SM 40:3;O3

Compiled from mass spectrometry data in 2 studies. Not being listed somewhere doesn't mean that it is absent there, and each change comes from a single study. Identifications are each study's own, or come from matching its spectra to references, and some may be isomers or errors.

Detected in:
HEK293 cells (Homo sapiens) | 1 study
adrenal gland (Mus musculus) | 1 study
testis (Mus musculus) | 1 study
liver (Mus musculus) | 1 study